Proteome of Bacteroides thetaiotaomicron VPI-5482 grown anaerobically in LB (rows 1–366 of 1464)

Bacteroides thetaiotaomicron is a strictly anaerobic gut bacterium known for breaking down complex dietary and host glycans. Here cultures were grown anaerobically in LB medium, and whole cells were digested with trypsin and analysed by LC-MS/MS. The samples were part of a survey of protein methylation across many bacterial species, but proteins are ranked by how many spectra matched them, which roughly tracks abundance.

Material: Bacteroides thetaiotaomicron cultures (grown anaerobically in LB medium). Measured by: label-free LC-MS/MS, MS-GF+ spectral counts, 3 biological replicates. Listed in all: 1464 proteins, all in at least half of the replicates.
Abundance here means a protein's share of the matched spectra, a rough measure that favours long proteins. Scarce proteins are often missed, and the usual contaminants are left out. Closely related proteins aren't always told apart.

Glyceraldehyde-3-phosphate dehydrogenase (BT_4263) [Q89ZV8]: 2.7%; Phosphoenolpyruvate carboxykinase (ATP) (pckA) [Q8A414]: 2.1%; Chaperonin GroEL (groEL) [Q8A6P8]: 1.6%; Malate dehydrogenase (mdh) [Q8A0W0]: 1.2%; Putative heat shock protein (BT_0565) [Q8AAA0]: 0.99%; Enolase (eno) [Q89Z05]: 0.97%; Chaperone protein DnaK (dnaK) [Q89YW6]: 0.93%; Glutamate dehydrogenase (BT_1973) [Q8A6B2]: 0.78%; Pyruvate-flavodoxin oxidoreductase (BT_1747) [Q8A6X8]: 0.68%.
Fructose-bisphosphate aldolase (BT_1691) [Q8A734]: 0.66%; Phosphoglucomutase phosphomannomutase (BT_1548) [Q8A7H6]: 0.63%; Chaperone protein ClpB (clpB) [Q89YY3]: 0.6%; Ferritin (BT_1373) [Q8A801]: 0.59%; Inositol-3-phosphate synthase 1 (BT_1526) [Q8A7J8]: 0.59%; Elongation factor Tu (tuf) [Q8A463]: 0.56%; Probable thiol peroxidase (tpx) [Q8A845]: 0.52%; TPR domain protein (BT_2844) [Q8A3W0]: 0.51%; Elongation factor G (BT_2167) [Q8A5S1]: 0.49%.
Transketolase (BT_0347) [Q8AAW5]: 0.49%; Phosphoglycerate kinase (pgk) [Q8A753]: 0.48%; Fumarate hydratase class I, anaerobic (BT_2256) [Q8A5I3]: 0.47%; Phosphoserine aminotransferase (serC) [Q8A8L4]: 0.46%; DNA-binding protein HU-beta (BT_2830) [Q8A3X4]: 0.45%; Co-chaperonin GroES (groES) [Q8A6P7]: 0.44%; Fructose-bisphosphate aldolase class I (BT_1659) [Q8A766]: 0.43%; Putative tetratricopeptide repeat family protein (BT_0900) [Q8A9B5]: 0.42%; Large ribosomal subunit protein bL12 (rplL) [Q8A468]: 0.42%.
Sigma-54 modulation protein (BT_2741) [Q8A462]: 0.42%; Rubrerythrin (BT_3182) [Q8A2X3]: 0.42%; DNA-directed RNA polymerase subunit beta' (rpoC) [Q8A470]: 0.42%; GGGtGRT protein (BT_0173) [Q8ABD7]: 0.4%; Glutamate decarboxylase (BT_2570) [Q8A4M9]: 0.4%; Glucose-6-phosphate isomerase (pgi) [Q8A5W2]: 0.39%; Cysteine synthase (BT_3080) [Q8A375]: 0.38%; D-3-phosphoglycerate dehydrogenase (BT_1152) [Q8A8L5]: 0.38%; FKBP-type peptidyl-prolyl cis-transisomerase (Trigger factor) (BT_3841) [Q8A130]: 0.38%.
Pyruvate phosphate dikinase (BT_0644) [Q8AA21]: 0.38%; Polyribonucleotide nucleotidyltransferase (pnp) [Q8A4N6]: 0.37%; Alpha-glucan phosphorylase (BT_1293) [Q8A881]: 0.36%; Putative glucosamine-6-phosphate deaminase-like protein BT_0258 (BT_0258) [Q8AB53]: 0.36%; 2,3-bisphosphoglycerate-dependent phosphoglycerate mutase 2 (gpmA2) [Q8A765]: 0.35%; Inosine-5'-monophosphate dehydrogenase (guaB) [Q8A126]: 0.35%; Triosephosphate isomerase (tpiA) [Q8A0U2]: 0.35%; DNA-directed RNA polymerase subunit beta (rpoB) [Q8A469]: 0.35%; Pyrophosphate--fructose 6-phosphate 1-phosphotransferase (pfp) [Q8AB05]: 0.34%.
Citrate synthase (BT_2070) [Q8A616]: 0.34%; Alkyl hydroperoxide reductase C22 protein (BT_2812) [Q8A3Z2]: 0.32%; Outer membrane porin F (BT_0418) [Q8AAP6]: 0.31%; Phosphoribosylaminoimidazole-succinocarboxamide synthase (purC) [Q8A004]: 0.31%; Chaperone protein HtpG (htpG) [Q8A9B8]: 0.31%; Peptidase T (pepT) [Q89YZ7]: 0.3%; Succinate dehydrogenase flavoprotein subunit (BT_3054) [Q8A3A0]: 0.3%; Malate dehydrogenase (BT_2510) [Q8A4T7]: 0.3%; Mannose-6-phosphate isomerase (BT_0373) [Q8AAU1]: 0.29%.
Pyruvate kinase (BT_2841) [Q8A3W3]: 0.28%; Serine protease (BT_1312) [Q8A862]: 0.28%; Aminoacyl-histidine dipeptidase (BT_1615) [Q8A7B0]: 0.28%; Aminopeptidase C (Bleomycin hydrolase) (BT_1789) [Q8A6T7]: 0.27%; Xaa-Pro aminopeptidase (BT_2522) [Q8A4S5]: 0.27%; Isoleucine--tRNA ligase (ileS) [Q8A9K9]: 0.27%; Glycine dehydrogenase (decarboxylating) (gcvP) [Q8A8M0]: 0.27%; Elongation factor G (fusA) [Q8A474]: 0.27%; 3-oxoacyl-[acyl-carrier-protein] synthase 2 (BT_3358) [Q8A2E7]: 0.27%.
Translation initiation factor IF-2 (infB) [Q8A2A1]: 0.26%; Phosphoribosylformylglycinamidine synthase (purL) [Q8A6Z2]: 0.26%; ATP synthase subunit beta (atpD) [Q8A9V4]: 0.26%; 30S ribosomal protein S1 (BT_4345) [Q89ZN2]: 0.26%; 6-phosphogluconate dehydrogenase, decarboxylating (BT_1222) [Q8A8E5]: 0.26%; 2,3-bisphosphoglycerate-independent phosphoglycerate mutase (gpmI) [Q8A287]: 0.26%; Adenosylhomocysteinase (ahcY) [Q8A407]: 0.26%; Acetate kinase (ackA) [Q8A1G8]: 0.26%; Meso-diaminopimelate D-dehydrogenase (BT_1979) [Q8A6A6]: 0.26%.
Ribosome-recycling factor (frr) [Q8A5J0]: 0.26%; Ribonucleoside-diphosphate reductase alpha chain (BT_2145) [Q8A5U3]: 0.25%; Elongation factor Ts (tsf) [Q8A0Z3]: 0.25%; Enoyl-[acyl-carrier-protein] reductase (BT_4188) [Q8A033]: 0.25%; ROK family transcriptional repressor, with glucokinase domain (BT_2493) [Q8A4V4]: 0.25%; Aspartokinase (BT_1375) [Q8A7Z9]: 0.25%; DNA gyrase subunit A (gyrA) [Q8A9B6]: 0.24%; Aspartate ammonia-lyase (BT_2755) [Q8A448]: 0.24%; Fructose-bisphosphate aldolase class I (BT_1106) [Q8A8R1]: 0.24%.
Adenylosuccinate synthetase (purA) [Q8A6N4]: 0.24%; Phosphate acetyltransferase (BT_3692) [Q8A1G9]: 0.24%; Glucose-6-phosphate 1-dehydrogenase (zwf) [Q8A8E6]: 0.24%; Adenylosuccinate lyase (BT_3871) [Q8A100]: 0.23%; Putative TonB-dependent outer membrane protein (BT_2409) [Q8A535]: 0.23%; Pseudouridine synthase (BT_3872) [Q8A0Z9]: 0.23%; Transcription elongation factor GreA (greA) [Q8A4N4]: 0.23%; Lysine--tRNA ligase (lysS) [Q8A5W4]: 0.22%; Putative modulator of DNA gyrase (BT_3648) [Q8A1L3]: 0.22%.
Aminoacyl-histidine dipeptidase (BT_4045) [Q8A0H6]: 0.22%; Putative outer membrane protein OmpH (BT_3723) [Q8A1E3]: 0.22%; Aspartate-semialdehyde dehydrogenase (asd) [Q8A1M5]: 0.22%; Ferritin (BT_1107) [Q8A8R0]: 0.22%; Small heat shock protein (BT_1104) [Q8A8R3]: 0.22%; Flavodoxin (BT_0517) [Q8AAE8]: 0.22%; Putative ATPase/kinase (BT_0701) [Q8A9W4]: 0.22%; Galactokinase (BT_0370) [Q8AAU4]: 0.21%; Propionyl-CoA carboxylase beta chain (BT_1686) [Q8A739]: 0.21%.
Peptidase, trypsin-like serine and cysteine (BT_0237) [Q8AB73]: 0.21%; Putative dehydrogenase (BT_2158) [Q8A5T0]: 0.21%; Protein translocase subunit SecA (secA) [Q89ZL5]: 0.21%; CTP synthase (pyrG) [Q8AA75]: 0.2%; Alpha-glucan phosphorylase (BT_1100) [Q8A8R7]: 0.2%; NADP-dependent malate dehydrogenase (BT_1969) [Q8A6B5]: 0.2%; Acyl-CoA dehydrogenase (BT_1806) [Q8A6S0]: 0.2%; Aconitate hydratase (BT_2072) [Q8A614]: 0.2%; Seryl-tRNA synthetase (BT_4312) [Q89ZR4]: 0.19%.
Putative coenzyme A transferase (BT_3193) [Q8A2W2]: 0.19%; Deoxyribose-phosphate aldolase (BT_3263) [Q8A2P2]: 0.19%; Putative bacterioferritin-related protein (BT_3823) [Q8A144]: 0.19%; 2-amino-3-ketobutyrate coenzyme A ligase (kbl) [Q8A803]: 0.19%; Glutamine synthetase I (BT_0785) [Q8A9N0]: 0.19%; Bifunctional purine biosynthesis protein PurH (purH) [Q8A155]: 0.19%; Propionyl-CoA carboxylase beta chain (BT_1450) [Q8A7S4]: 0.19%; Small ribosomal subunit protein uS2 (rpsB) [Q8A0Z4]: 0.19%; Bifunctional purine biosynthesis protein, putative 5-aminoimidazole-4-carboxamide ribonucleotide(AICAR) transformylase/IMP cyclohydrolase (BT_0518) [Q8AAE7]: 0.19%.
Anaerobic ribonucleoside-triphosphate reductase (BT_1998) [Q8A688]: 0.19%; PhoH-like protein (BT_1334) [Q8A840]: 0.19%; Putative rubrerythrin (BT_0216) [Q8AB94]: 0.19%; Outer membrane assembly protein (BT_4129) [Q8A092]: 0.19%; Uncharacterized protein (BT_4368) [Q89ZK9]: 0.18%; Serine hydroxymethyltransferase (glyA) [Q8A9S7]: 0.18%; Glutaminase (glsA) [Q8A4M8]: 0.18%; Probable transaldolase (tal) [Q8A767]: 0.18%; DUF349 domain-containing protein (BT_4041) [Q8A0I0]: 0.18%.
Glucosamine-6-phosphate deaminase (nagB) [Q8A094]: 0.18%; Superoxide dismutase (BT_0655) [Q8AA10]: 0.18%; Peptidyl-prolyl cis-trans isomerase (BT_4371) [Q89ZK6]: 0.18%; Glutamate dehydrogenase (gdhA) [P94598]: 0.18%; Beta-galactosidase (BT_3340) [Q8A2G5]: 0.18%; 4-deoxy-L-threo-5-hexosulose-uronate ketol-isomerase 1 (kduI1) [Q8A2S4]: 0.17%; Putative succinyl-diaminopimelate desuccinylase (BT_2085) [Q8A601]: 0.17%; Putative aminopeptidase (BT_2743) [Q8A460]: 0.17%; Pyruvate carboxylase subunit B (BT_1196) [Q8A8H1]: 0.17%.
Propionyl-CoA carboxylase beta chain (BT_1917) [Q8A6G7]: 0.17%; Endonuclease YhcR N-terminal domain-containing protein (BT_3562) [Q8A1U6]: 0.17%; SusC homolog (BT_2626) [Q8A4H3]: 0.17%; Uronate isomerase (uxaC) [Q8A9J2]: 0.17%; DUF4890 domain-containing protein (BT_4649) [Q89YT2]: 0.16%; Methionine--tRNA ligase (metG) [Q8A3M1]: 0.16%; Glycerate dehydrogenase (NADH-dependent) (BT_1207) [Q8A8G0]: 0.16%; Putative modulator of DNA gyrase (BT_3649) [Q8A1L2]: 0.16%; Threonine--tRNA ligase (thrS) [Q8AAP2]: 0.16%.
Methylmalonyl-CoA mutase large subunit (BT_2090) [Q8A5Z6]: 0.16%; Carbamoyl-phosphate synthase (glutamine-hydrolyzing) (BT_3866) [Q8A105]: 0.16%; C4-type zinc ribbon domain-containing protein (BT_0883) [Q8A9D2]: 0.16%; Alanine--tRNA ligase (alaS) [Q8A0M6]: 0.16%; Small ribosomal subunit protein uS4 (rpsD) [Q8A4A1]: 0.16%; DNA polymerase III subunit beta (BT_1364) [Q8A810]: 0.16%; 1-deoxy-D-xylulose-5-phosphate synthase (BT_1403) [Q8A7X1]: 0.16%; Chromosome partition protein Smc (BT_2272) [Q8A5G7]: 0.16%; Transcriptional regulator, AraC/XylS family (BT_1847) [Q8A6N0]: 0.16%.
Peptidylprolyl isomerase (BT_3848) [Q8A123]: 0.16%; Tetratricopeptide repeat protein (BT_0766) [Q8A9P9]: 0.16%; Cationic outer membrane protein (BT_3724) [Q8A1E2]: 0.16%; Aspartate decarboxylase AsdA (BT_0735) [Q8A9T0]: 0.15%; 2-dehydro-3-deoxygluconokinase (BT_0488) [Q8AAH7]: 0.15%; Magnesium chelatase, subunit I (BT_0910) [Q8A9A5]: 0.15%; Aspartate--tRNA ligase (aspS) [Q8A9E3]: 0.15%; Alpha-2-macroglobulin-like protein (BT_4047) [Q8A0H4]: 0.15%; Glutamine--tRNA ligase (BT_1325) [Q8A849]: 0.15%.
Putative dipeptidyl-peptidase III (BT_1846) [Q8A6N1]: 0.15%; Protein GrpE (grpE) [Q8A8C4]: 0.15%; Glycine--tRNA ligase (glyQS) [Q8A1P8]: 0.15%; ATP-dependent 6-phosphofructokinase 1 (pfkA1) [Q8A8R5]: 0.15%; Phosphoribosylamine--glycine ligase (purD) [Q8A2Q2]: 0.15%; S-adenosylmethionine synthase (metK) [Q8A2T6]: 0.15%; Putative pyridine nucleotide-disulfide oxidoreductase (BT_1542) [Q8A7I2]: 0.15%; Nucleotidyltransferase family protein (BT_3808) [Q8A159]: 0.15%; NifU homolog involved in Fe-S cluster formation (BT_0174) [Q8ABD6]: 0.15%.
Alkaline phosphatase III (BT_3708) [Q8A1F8]: 0.15%; V-type ATP synthase alpha chain (atpA) [Q8A875]: 0.15%; Large ribosomal subunit protein uL4 (rplD) [Q8A477]: 0.14%; Putative UDP-glucose 4-epimerase (BT_0623) [Q8AA42]: 0.14%; Fimbrillin family protein (BT_3147) [Q8A308]: 0.14%; Flavoprotein (BT_4126) [Q8A095]: 0.14%; Gluconate 5-dehydrogenase (BT_3232) [Q8A2S3]: 0.14%; ATP-dependent 6-phosphofructokinase 2 (pfkA2) [Q8A624]: 0.14%; Pyruvate carboxylase subunit B (BT_1697) [Q8A728]: 0.14%.
Leucine--tRNA ligase (leuS) [Q8A329]: 0.14%; L-asparaginase II (BT_2757) [Q8A446]: 0.14%; 1,4-beta-mannosyl-N-acetylglucosamine phosphorylase (BT_1033) [Q8A8Y4]: 0.14%; Thioredoxin (BT_2229) [Q8A5L0]: 0.14%; Thioredoxin reductase (BT_4336) [Q89ZP0]: 0.14%; Biotin carboxylase (BT_1449) [Q8A7S5]: 0.14%; Methylmalonyl-CoA mutase small subunit (BT_2091) [Q8A5Z5]: 0.14%; Flotillin-like protein (BT_4220) [Q8A001]: 0.14%; DNA topoisomerase 1 (topA) [Q8A3X7]: 0.14%.
Aldose 1-epimerase (BT_0372) [Q8AAU2]: 0.14%; SusC homolog (BT_3788) [Q8A178]: 0.14%; Proline--tRNA ligase (proS) [Q8A988]: 0.14%; Bacterial outer membrane protein (BT_1391) [Q8A7Y3]: 0.14%; ATP synthase subunit E (BT_1301) [Q8A873]: 0.14%; SusC homolog (BT_3958) [Q8A0R3]: 0.14%; Aspartate aminotransferase (BT_2415) [Q8A529]: 0.14%; TonB-dependent receptor (BT_3560) [Q8A1U8]: 0.14%; Periplasmic beta-glucosidase (BT_3567) [Q8A1U1]: 0.14%.
3-oxoacyl-[acyl-carrier protein] reductase (BT_3771) [Q8A195]: 0.13%; Small ribosomal subunit protein uS7 (rpsG) [Q8A473]: 0.13%; Tyrosine phenol-lyase (BT_1492) [Q8A7N2]: 0.13%; Malonyl CoA-acyl carrier protein transacylase (BT_0789) [Q8A9M6]: 0.13%; Purine nucleoside phosphorylase (BT_1881) [Q8A6K0]: 0.13%; Carbamoyl-phosphate synthase (glutamine-hydrolyzing) (BT_0557) [Q8AAA8]: 0.13%; Cysteine--tRNA ligase (cysS) [Q8A2F4]: 0.13%; SusD homolog (BT_3789) [Q8A177]: 0.13%; Transcription termination factor Rho (rho) [Q8A7C9]: 0.13%.
Riboflavin biosynthesis protein RibBA (ribBA) [Q8A528]: 0.13%; Uncharacterized protein (BT_3145) [Q8A310]: 0.13%; GDP-mannose 4,6-dehydratase (gmd) [Q8A8E3]: 0.13%; DNA-directed RNA polymerase subunit alpha (rpoA) [Q8A4A2]: 0.13%; Large ribosomal subunit protein uL2 (rplB) [Q8A479]: 0.13%; Electron transfer flavoprotein beta-subunit (BT_1804) [Q8A6S2]: 0.13%; Alanine racemase (BT_4101) [Q8A0C0]: 0.13%; Peptidyl-prolyl cis-trans isomerase (BT_3802) [Q8A165]: 0.13%; Putative dihydropyrimidine dehydrogenase (BT_1333) [Q8A841]: 0.13%.
Chorismate synthase (aroC) [Q8A602]: 0.12%; Phosphoglucomutase/phosphomannomutase (BT_3950) [Q8A0S1]: 0.12%; Argininosuccinate synthase (BT_3760) [Q8A1A6]: 0.12%; ATP-dependent Clp protease proteolytic subunit (clpP) [Q8A129]: 0.12%; L-arabinose isomerase (araA) [Q8AAW1]: 0.12%; Peptidyl-dipeptidase (BT_4262) [Q89ZV9]: 0.12%; 2-oxoisovalerate dehydrogenase beta subunit (BT_0312) [Q8AB00]: 0.12%; Xylose isomerase (xylA) [Q8A9M2]: 0.12%; SusD homolog (BT_2625) [Q8A4H4]: 0.12%.
Putative secreted peptidase (BT_1549) [Q8A7H5]: 0.12%; Electron transfer flavoprotein alpha-subunit (BT_1805) [Q8A6S1]: 0.12%; Phosphoenolpyruvate phosphomutase (BT_1720) [Q8A705]: 0.12%; DUF1015 domain-containing protein (BT_1151) [Q8A8L6]: 0.12%; AMP nucleosidase (BT_0888) [Q8A9C7]: 0.12%; Asparagine--tRNA ligase (asnS) [Q8A0Z8]: 0.12%; Peptidyl-prolyl cis-trans isomerase (BT_2977) [Q8A3H7]: 0.12%; Putative long-chain-fatty-acid--CoA ligase (BT_1226) [Q8A8E1]: 0.12%; Dipeptidyl peptidase IV (BT_4193) [Q8A028]: 0.11%.
DUF4494 domain-containing protein (BT_1331) [Q8A843]: 0.11%; UDP-N-acetyl-D-mannosaminuronic acid dehydrogenase (BT_0602) [Q8AA63]: 0.11%; Uncharacterized protein (BT_4595) [Q89YY5]: 0.11%; DUF5018 domain-containing protein (BT_3742) [Q8A1C4]: 0.11%; YqeY-like protein (BT_3443) [Q8A263]: 0.11%; 2,6-beta-D-fructofuranosidase (BT_3082) [Q8A373]: 0.11%; Transcription termination/antitermination protein NusA (nusA) [Q8A2A2]: 0.11%; DNA gyrase subunit B (gyrB) [Q8A277]: 0.11%; 4-deoxy-L-threo-5-hexosulose-uronate ketol-isomerase 2 (kduI2) [Q8A0B5]: 0.11%.
Orotate phosphoribosyltransferase (pyrE) [Q8A1D5]: 0.11%; Formate-dependent phosphoribosylglycinamide formyltransferase (purT) [Q8A9W1]: 0.11%; Putative outer membrane protein, alpha-2-macroglobulin-like protein (BT_0164) [Q8ABE6]: 0.11%; Abasic site processing protein (BT_1218) [Q8A8E9]: 0.11%; Small ribosomal subunit protein bS6 (rpsF) [Q8A5S5]: 0.11%; Histidine--tRNA ligase (hisS) [Q8A6N7]: 0.11%; N utilization substance protein B homolog (BT_4591) [Q89YY9]: 0.11%; Purine nucleoside phosphorylase II (BT_4554) [Q89Z23]: 0.11%; Altronate oxidoreductase (uxaB) [Q8A9J0]: 0.11%.
Nucleoside diphosphate kinase (BT_3925) [Q8A0U6]: 0.11%; Lactaldehyde reductase (BT_3767) [Q8A199]: 0.11%; Phenylalanine--tRNA ligase beta subunit (pheT) [Q8AA39]: 0.11%; Urocanate hydratase (hutU) [Q8A4A9]: 0.11%; Large ribosomal subunit protein uL15 (rplO) [Q8A495]: 0.11%; Putative phospho-2-dehydro-3-deoxyheptonate aldolase/chorismate mutase (BT_3934) [Q8A0T7]: 0.11%; Iron-containing alcohol dehydrogenase (BT_0535) [Q8AAD0]: 0.11%; Aspartate carbamoyltransferase catalytic subunit (pyrB) [Q8A9S3]: 0.11%; SusD homolog (BT_3959) [Q8A0R2]: 0.11%.
Outer membrane protein, OmpA family (BT_1194) [Q8A8H3]: 0.1%; Large ribosomal subunit protein uL18 (rplR) [Q8A492]: 0.1%; Large ribosomal subunit protein uL1 (rplA) [Q8A466]: 0.1%; 2-aminoethylphosphonate--pyruvate transaminase (phnW) [Q8A707]: 0.1%; Single-stranded DNA-binding protein (ssb) [Q8A7M7]: 0.1%; Putative zinc protease (BT_3551) [Q8A1V7]: 0.1%; Saccharopine dehydrogenase (BT_4612) [Q89YW9]: 0.1%; Cytidine/deoxycytidylate deaminase (BT_0321) [Q8AAZ1]: 0.1%; Putative biopolymer transport protein (BT_2055) [Q8A631]: 0.099%.
Ketoisovalerate oxidoreductase subunit vorB (BT_0331) [Q8AAY1]: 0.099%; 2-oxoglutarate synthase subunit korA (BT_2836) [Q8A3W8]: 0.099%; V-type ATP synthase subunit B (BT_1298) [Q8A876]: 0.099%; Na(+)-translocating NADH-quinone reductase subunit A (nqrA) [Q8A8K7]: 0.098%; Major outer membrane protein OmpA (BT_3852) [Q8A119]: 0.098%; Large ribosomal subunit protein uL3 (rplC) [Q8A476]: 0.098%; Glycogen debranching enzyme-related protein (4-alpha-glucanotransferase) (BT_4303) [Q89ZS3]: 0.097%; Ribonuclease Y (rny) [Q89ZG0]: 0.097%; SusC homolog (BT_0317) [Q8AAZ5]: 0.096%.
TenA family transcriptional activator-like protein (BT_3146) [Q8A309]: 0.096%; Oxidoreductase, aldo/keto reductase (BT_1383) [Q8A7Z1]: 0.095%; Glutamine synthetase (BT_4339) [Q89ZN8]: 0.095%; N5-carboxyaminoimidazole ribonucleotide mutase (purE) [Q8A4S9]: 0.094%; Fructose-1,6-bisphosphatase class 3 (fbp) [Q8A8D9]: 0.094%; DUF4831 family protein (BT_4382) [Q89ZJ5]: 0.093%; Large ribosomal subunit protein uL6 (rplF) [Q8A491]: 0.093%; DnaK suppressor protein, putative (BT_0807) [Q8A9K8]: 0.092%; Putative mRNA-binding protein (BT_0730) [Q8A9T5]: 0.092%.
Lactoylglutathione lyase and related protein (BT_1685) [Q8A740]: 0.092%; Putative electron transport protein (BT_4456) [Q89ZC1]: 0.092%; Choloylglycine hydrolase (BT_1259) [Q8A8A8]: 0.091%; DUF4251 domain-containing protein (BT_0157) [Q8ABF3]: 0.091%; Putative oxidoreductase (BT_2144) [Q8A5U4]: 0.091%; DUF5689 domain-containing protein (BT_3561) [Q8A1U7]: 0.09%; YhcH/YjgK/YiaL family protein (BT_0770) [Q8A9P5]: 0.09%; Ketol-acid reductoisomerase (BT_2074) [Q8A612]: 0.089%; 2,3-bisphosphoglycerate-dependent phosphoglycerate mutase 1 (gpmA1) [Q8A8R2]: 0.089%.
ABC transporter permease (BT_3406) [Q8A299]: 0.089%; L-fucose isomerase (fucI) [Q9RQ13]: 0.088%; DUF4136 domain-containing protein (BT_2437) [Q8A510]: 0.088%; Bifunctional enzyme LpxC/FabZ (lpxC/fabZ) [Q8A015]: 0.088%; Adenylate kinase (adk) [Q89ZJ0]: 0.088%; Aminoglycoside phosphotransferase domain-containing protein (BT_4240) [Q89ZY1]: 0.088%; Protein-export membrane protein SecD/SecF (BT_2835) [Q8A3W9]: 0.088%; Prolyl oligopeptidase family protein (BT_0587) [Q8AA78]: 0.088%; Levanase (2,6-beta-D-fructofuranosidase) (BT_1759) [Q8A6W7]: 0.088%.
Ribose-phosphate pyrophosphokinase (BT_0748) [Q8A9R7]: 0.087%; Alpha-mannosidase (BT_3774) [Q8A192]: 0.087%; Valine--tRNA ligase (valS) [Q89ZM4]: 0.086%; Aminomethyltransferase (gcvT) [Q89YZ6]: 0.086%; 3-keto-disaccharide hydrolase (BT_2157) [Q8A5T1]: 0.086%; Ribonuclease R (rnr) [Q8A378]: 0.086%; YicC-like family protein (BT_2008) [Q8A678]: 0.086%; Sulfopyruvate decarboxylase subunit beta (BT_1719) [Q8A706]: 0.085%; SusC homolog (BT_1763) [Q8A6W3]: 0.085%.
Small ribosomal subunit protein uS19 (rpsS) [Q8A480]: 0.085%; Lipoprotein, putative (BT_2257) [Q8A5I2]: 0.085%; Two-component system response regulator (BT_2165) [Q8A5S3]: 0.084%; Ribosomal protein L10 (BT_2736) [Q8A467]: 0.084%; Uncharacterized protein (BT_1784) [Q8A6U2]: 0.083%; Pyruvate carboxylase subunit A (BT_1915) [Q8A6G9]: 0.083%; AAA-ATPase-like domain-containing protein (BT_1700) [Q8A725]: 0.083%; Isocitrate dehydrogenase (BT_2071) [Q8A615]: 0.083%; Branched-chain amino acid aminotransferase (BT_3892) [Q8A0X9]: 0.082%.
Phosphate butyryltransferase (BT_2551) [Q8A4P6]: 0.082%; NAD dependent nucleotide-diphosphate-sugar epimerase (BT_1370) [Q8A804]: 0.082%; Putative long-chain-fatty-acid--CoA ligase (BT_2154) [Q8A5T4]: 0.082%; Succinate dehydrogenase iron-sulfur protein (BT_3055) [Q8A399]: 0.081%; Large ribosomal subunit protein bL31B (rpmE2) [Q8A733]: 0.081%; DUF4254 domain-containing protein (BT_3361a) [E7MCA9]: 0.08%; OmpA-related protein (BT_1185) [Q8A8I2]: 0.08%; ATP-dependent DNA helicase recQ (BT_3844) [Q8A127]: 0.079%; Putative lipoprotein (BT_4373) [Q89ZK4]: 0.079%.
NADH-quinone oxidoreductase subunit C/D (nuoC) [Q8A0F6]: 0.079%; Fructokinase (BT_1757) [Q8A6W9]: 0.079%; Glutamate--tRNA ligase (gltX) [Q8A455]: 0.078%; YtxH domain-containing protein (BT_1435) [Q8A7T9]: 0.078%; Ketoisovalerate oxidoreductase subunit vorA (BT_0329) [Q8AAY3]: 0.078%; ABC transporter ATP-binding protein (BT_3407) [Q8A298]: 0.078%; AcrA/AcrE family multidrug resistance protein (BT_3339) [Q8A2G6]: 0.077%; Small ribosomal subunit protein uS13 (rpsM) [Q8A499]: 0.077%; Formiminotransferase-cyclodeaminase (BT_2693) [Q8A4B0]: 0.077%.
Dihydroorotase (BT_0250) [Q8AB61]: 0.077%; Putative GMP synthase [glutamine-hydrolyzing] 2 (guaA2) [Q8A525]: 0.076%; Aminotransferase (BT_3935) [Q8A0T6]: 0.075%; Protein RecA (recA) [Q45791]: 0.075%; Elongation factor P (efp) [Q8A1F7]: 0.074%; Beta-ureidopropionase (BT_0875) [Q8A9E0]: 0.073%; Polysialic acid transport protein kpsD (BT_1723) [Q8A702]: 0.073%; Uridylate kinase (pyrH) [Q8A5J7]: 0.073%; Putative carbonic anhydrase (BT_1681) [Q8A744]: 0.073%.
Putative alpha-1,2-mannosidase (BT_3990) [Q8A0N1]: 0.073%; Mannonate dehydratase (uxuA) [Q8A7U2]: 0.073%; dTDP-glucose 4,6-dehydratase (BT_2016) [Q8A670]: 0.072%; Glycoside hydrolase family 125 protein (BT_3781) [Q8A185]: 0.072%; Cell division protein FtsZ (ftsZ) [Q8A262]: 0.072%; O-acetylhomoserine (Thiol)-lyase (BT_1923) [Q8A6G1]: 0.072%; Putative zinc protease (BT_4320) [Q89ZQ6]: 0.071%; 2-keto-3-deoxy-D-glycero-D-galacto-9-phosphonononic acid phosphatase (BT_1713) [Q8A712]: 0.071%; 4-hydroxy-3-methylbut-2-en-1-yl diphosphate synthase (flavodoxin) (ispG) [Q8A4T0]: 0.071%.
S-layer domain containing protein (BT_0924) [Q8A993]: 0.071%; Probable butyrate kinase (buk) [Q8A4P5]: 0.071%; Pyridoxine 5'-phosphate synthase (pdxJ) [Q8A0V3]: 0.071%; Prephenate dehydratase (BT_3936) [Q8A0T5]: 0.07%; Putative alpha-amylase (BT_4305) [Q89ZS1]: 0.07%; Histidine biosynthesis bifunctional protein HisIE (hisI) [Q8A7Z7]: 0.069%.

Glycolytic enzymes such as glyceraldehyde-3-phosphate dehydrogenase, enolase and aldolase rank near the top, along with the GroEL and DnaK chaperones. Phosphoenolpyruvate carboxykinase, malate dehydrogenase and fumarate hydratase also rank high, which fits the fumarate-reducing fermentation typical of Bacteroides. Anaerobic oxidative-stress proteins are prominent too, including ferritin, rubrerythrin, thiol peroxidase and alkyl hydroperoxide reductase.